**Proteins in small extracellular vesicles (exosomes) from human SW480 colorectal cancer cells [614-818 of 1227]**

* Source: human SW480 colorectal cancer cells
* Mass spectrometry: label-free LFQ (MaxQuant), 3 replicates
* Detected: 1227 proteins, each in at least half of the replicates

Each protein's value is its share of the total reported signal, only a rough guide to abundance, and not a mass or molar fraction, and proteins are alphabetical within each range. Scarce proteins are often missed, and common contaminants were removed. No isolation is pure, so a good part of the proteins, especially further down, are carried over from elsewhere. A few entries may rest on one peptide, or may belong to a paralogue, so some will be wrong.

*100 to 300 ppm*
* CLDN1 – Claudin-1
* CSNK1G3 – Casein kinase I isoform gamma-3
* DOP1B – Protein DOP1B
* EPB41 – Protein 4.1
* MYADM – Myeloid-associated differentiation marker
* RPL18A – Large ribosomal subunit protein eL20
* RPS26 – Small ribosomal subunit protein eS26
* SEPTIN11 – Septin 11, isoform CRA_b (Septin-11)

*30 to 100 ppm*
* ACP1 – Low molecular weight phosphotyrosine protein phosphatase
* ACSS2 – Acetyl-coenzyme A synthetase, cytoplasmic
* ACTN4 – Alpha-actinin-4
* ADAM17 – Disintegrin and metalloproteinase domain-containing protein 17
* ADGRG1 – Adhesion G-protein coupled receptor G1
* AFAP1L2 – Actin filament-associated protein 1-like 2
* AGO1 – Protein argonaute-1
* AIDA – Axin interactor, dorsalization-associated protein
* AIMP2 – Aminoacyl tRNA synthase complex-interacting multifunctional protein 2
* AK1 – Adenylate kinase isoenzyme 1
* AKR7A2 – Aflatoxin B1 aldehyde reductase member 2
* ANLN – Anillin
* AP2A2 – AP-2 complex subunit alpha-2
* AP2M1 – AP-2 complex subunit mu
* APCDD1 – Protein APCDD1
* ARAF – ARAF protein (Serine/threonine-protein kinase A-Raf)
* ARF5 – ADP-ribosylation factor 5
* ARHGAP12 – ARHGAP12 protein (Rho GTPase-activating protein 12)
* ARL3 – ADP-ribosylation factor-like protein 3
* ATP6V1A – V-type proton ATPase catalytic subunit A
* ATP6V1B2 – V-type proton ATPase subunit B, brain isoform
* BRK1 – Protein BRICK1
* BROX – BRO1 domain-containing protein BROX
* BZW1 – eIF5-mimic protein 2
* C11orf54 – Ester hydrolase C11orf54
* CA9 – Carbonic anhydrase 9
* CAB39L – Calcium-binding protein 39-like
* CD55 – Complement decay-accelerating factor
* CD58 – CD58 antigen, (Lymphocyte function-associated antigen 3), isoform CRA_c (Lymphocyte function-associated antigen 3)
* CDC42BPB – Serine/threonine-protein kinase MRCK beta
* CDH3 – Cadherin-3
* CFL2 – Cofilin-2
* CHMP1B – Charged multivesicular body protein 1b
* CHMP4B – Charged multivesicular body protein 4b
* CKB – Creatine kinase B-type
* CLDND1 – Claudin domain-containing protein 1
* CLU – Clusterin
* COPA – Coatomer subunit alpha
* CTDSP1 – Carboxy-terminal domain RNA polymerase II polypeptide A small phosphatase 1
* CYFIP2 – Cytoplasmic FMR1-interacting protein 2
* CYSTM1 – Cysteine-rich and transmembrane domain-containing protein 1
* DBI – Acyl-CoA-binding protein (Diazepam binding inhibitor, splice form 1A(2))
* DCUN1D3 – DCN1-like protein 3
* DDAH1 – N(G),N(G)-dimethylarginine dimethylaminohydrolase 1
* DEPDC7 – DEP domain-containing protein 7
* DNAJA2 – DnaJ homolog subfamily A member 2
* DNAJB1 – DnaJ homolog subfamily B member 1
* DNASE1L1 – Deoxyribonuclease-1-like 1
* DOCK7 – Dedicator of cytokinesis protein 7
* DPP3 – Dipeptidyl peptidase 3 (EC 3.4.14.4) (Dipeptidyl aminopeptidase III) (Dipeptidyl peptidase III)
* DYNLL1 – Dynein light chain 1, cytoplasmic
* EIF2S1 – Eukaryotic translation initiation factor 2 subunit 1
* EIF3I – Eukaryotic translation initiation factor 3 subunit I
* EIF3M – Eukaryotic translation initiation factor 3 subunit M
* EIF6 – Eukaryotic translation initiation factor 6
* EPHA4 – Ephrin type-A receptor 4
* ERC1 – ELKS/Rab6-interacting/CAST family member 1
* EXOC1 – Exocyst complex component 1
* EXOC5 – Exocyst complex component 5
* FERMT1 – Fermitin family homolog 1
* FGD5 – FYVE, RhoGEF and PH domain-containing protein 5
* FIBP – Acidic fibroblast growth factor intracellular-binding protein
* GDI1 – Rab GDP dissociation inhibitor alpha
* GLIPR2 – Golgi-associated plant pathogenesis-related protein 1
* GMFB – Glia maturation factor beta
* GNAI1 – Guanine nucleotide-binding protein G(i) subunit alpha-1
* GNAO1 – Guanine nucleotide-binding protein G(o) subunit alpha
* GNG5 – Guanine nucleotide-binding protein G(I)/G(S)/G(O) subunit gamma-5
* GNPNAT1 – Glucosamine 6-phosphate N-acetyltransferase
* GRK6 – Protein-serine/threonine kinase (EC 2.7.11.-)
* GSS – Glutathione synthetase
* H3-7 – Histone H3-7
* HMGA1 – High mobility group protein HMG-I/HMG-Y
* HNRNPA2B1 – Heterogeneous nuclear ribonucleoproteins A2/B1
* HSP90B1 – Endoplasmin
* IFITM2 – Interferon-induced transmembrane protein 2
* IFITM3 – Interferon-induced transmembrane protein 3
* IGF1R – Tyrosine-protein kinase receptor (EC 2.7.10.1)
* ISOC1 – Isochorismatase domain-containing protein 1
* ITCH – E3 ubiquitin-protein ligase Itchy homolog
* ITGA1 – Integrin alpha-1
* ITGA7 – Integrin alpha-7
* ITPA – Inosine triphosphate pyrophosphatase
* KPNA2 – Importin subunit alpha-1
* LDLR – Low-density lipoprotein receptor
* LIMS4 – LIM and senescent cell antigen-like-containing domain protein
* LLGL1 – Lethal(2) giant larvae protein homolog 1
* LNPEP – Leucyl-cystinyl aminopeptidase
* LRRC8A – Volume-regulated anion channel subunit LRRC8A
* M6PR – Cation-dependent mannose-6-phosphate receptor
* MACROH2A1 – Core histone macro-H2A.1
* MAP2K1 – Dual specificity mitogen-activated protein kinase kinase 1
* MAPK1 – Mitogen-activated protein kinase 1
* MCTS1 – Malignant T-cell-amplified sequence 1
* MEAK7 – MTOR-associated protein MEAK7
* MINK1 – Misshapen-like kinase 1
* MITD1 – MIT domain-containing protein 1
* MST1R – Macrophage-stimulating protein receptor
* MTAP – S-methyl-5'-thioadenosine phosphorylase (EC 2.4.2.28) (5'-methylthioadenosine phosphorylase) (MTA phosphorylase) (MTAP) (MTAPase)
* MTPN – Myotrophin
* MYO18A – Unconventional myosin-XVIIIa
* MYO1E – Unconventional myosin-Ie
* NACA – Nascent polypeptide-associated complex subunit alpha
* NANS – N-acetylneuraminate-9-phosphate synthase
* NAXE – NAD(P)H-hydrate epimerase
* NDRG3 – Protein NDRG3
* NF1 – Neurofibromin
* NGFR – Tumor necrosis factor receptor superfamily member 16
* NHSL3 – NHS-like protein 3
* NIBAN1 – Protein Niban 1
* NME1 – Nucleoside diphosphate kinase A
* NOTCH1 – Neurogenic locus notch homolog protein 1
* NPM1 – Nucleophosmin
* NPTN – Neuroplastin
* NUDC – Nuclear migration protein nudC
* OXSR1 – Serine/threonine-protein kinase OSR1
* PAFAH1B1 – Platelet-activating factor acetylhydrolase IB subunit beta
* PARVA – Alpha-parvin (Parvin, alpha, isoform CRA_c)
* PCBD1 – Pterin-4-alpha-carbinolamine dehydratase
* PDIA6 – Protein disulfide-isomerase A6
* PDXK – Pyridoxal kinase
* PFKL – ATP-dependent 6-phosphofructokinase, liver type
* PITPNA – Phosphatidylinositol transfer protein alpha isoform
* PLXNB1 – Plexin-B1
* PPP1CB – Serine/threonine-protein phosphatase PP1-beta catalytic subunit
* PRAG1 – Inactive tyrosine-protein kinase PRAG1
* PSMA3 – Proteasome subunit alpha type-3
* PSMA4 – Proteasome subunit alpha type (EC 3.4.25.1)
* PSMB1 – Proteasome subunit beta type-1
* PSMB2 – Proteasome subunit beta type-2
* PSMB3 – Proteasome subunit beta type-3
* PSMB5 – Proteasome subunit beta type-5
* PSMC5 – 26S proteasome regulatory subunit 8
* PSMC6 – 26S proteasome regulatory subunit 10B
* PSMD13 – 26S proteasome non-ATPase regulatory subunit 13
* PSMD3 – 26S proteasome non-ATPase regulatory subunit 3
* PSMD6 – 26S proteasome non-ATPase regulatory subunit 6
* PSMD7 – 26S proteasome non-ATPase regulatory subunit 7
* PSMG2 – Proteasome assembly chaperone 2
* PSPH – Phosphoserine phosphatase
* PTGES3 – Prostaglandin E synthase 3
* PTP4A2 – Protein tyrosine phosphatase type IVA 2
* PTPA – Serine/threonine-protein phosphatase 2A activator (EC 5.2.1.8) (Phosphotyrosyl phosphatase activator)
* PVR – Poliovirus receptor
* QDPR – Dihydropteridine reductase
* RAB5A – Ras-related protein Rab-5A
* RARS1 – Arginine--tRNA ligase, cytoplasmic
* RCN1 – Reticulocalbin-1
* RHBDF2 – Inactive rhomboid protein 2
* RHEB – GTP-binding protein Rheb
* RHOC – Rho-related GTP-binding protein RhoC
* ROBO1 – Roundabout homolog 1
* ROCK2 – Rho-associated protein kinase 2
* RPL15 – Large ribosomal subunit protein eL15
* RPL26 – 60S ribosomal protein L26
* RPL30 – 60S ribosomal protein L30
* RPL35 – Large ribosomal subunit protein uL29
* RPL5 – Large ribosomal subunit protein uL18
* RPS12 – Small ribosomal subunit protein eS12
* RPS14 – Small ribosomal subunit protein uS11
* RPS19 – Small ribosomal subunit protein eS19
* RPS23 – Small ribosomal subunit protein uS12
* RPS24 – 40S ribosomal protein S24
* SBF1 – Myotubularin-related protein 5
* SDK1 – Protein sidekick-1
* SH3BGRL3 – SH3 domain-binding glutamic acid-rich-like protein 3
* SH3BP4 – SH3 domain-binding protein 4
* SKP1 – S-phase kinase-associated protein 1
* SLC29A1 – Equilibrative nucleoside transporter 1
* SLC30A1 – Proton-coupled zinc antiporter SLC30A1
* SLK – STE20-like serine/threonine-protein kinase
* SNTB1 – Beta-1-syntrophin
* SNTB2 – Beta-2-syntrophin
* SORBS1 – Sorbin and SH3 domain-containing protein 1
* STK10 – Serine/threonine-protein kinase 10
* STRAP – Serine-threonine kinase receptor-associated protein
* STX7 – Syntaxin-7
* SYK – Tyrosine-protein kinase SYK
* SYNGR2 – Synaptogyrin-2
* TAOK1 – Serine/threonine-protein kinase TAO1
* TNKS1BP1 – 182 kDa tankyrase-1-binding protein
* TOLLIP – Toll-interacting protein
* TPD52L2 – Tumor protein D54
* TRIM29 – Tripartite motif-containing protein 29
* TSN – Translin
* TSPAN1 – Tetraspanin-1
* TTYH3 – Protein tweety homolog 3
* TUBA4A – Tubulin alpha-4A chain
* TUBB3 – Tubulin beta-3 chain
* UBE2M – NEDD8-conjugating enzyme Ubc12
* UCHL3 – Ubiquitin carboxyl-terminal hydrolase isozyme L3
* UGP2 – UTP--glucose-1-phosphate uridylyltransferase
* USP9X – Ubiquitin carboxyl-terminal hydrolase 9X
* VDAC1 – Non-selective voltage-gated ion channel VDAC1
* VPS29 – Vacuolar protein sorting-associated protein 29 (Vesicle protein sorting 29)
* VPS37B – Vacuolar protein sorting-associated protein 37B
* VTA1 – Vacuolar protein sorting-associated protein VTA1 homolog